== LDBPK_365240, 40S ribosomal protein SA, putative, Leishmania donovani [E9BUN2] ==

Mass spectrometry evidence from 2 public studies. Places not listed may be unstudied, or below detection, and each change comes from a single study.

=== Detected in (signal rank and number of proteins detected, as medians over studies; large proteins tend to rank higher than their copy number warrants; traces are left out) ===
axenic amastigotes; #76 of 2500 (1 study)
cultured cells; #210 of 5800 (2 studies, 15 to 400)

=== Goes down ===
Leishmania donovani ornithine decarboxylase deletion (del-odc) promastigotes; 48 h putrescine starvation vs putrescine-supplemented 0 h: 1.5x (n=3)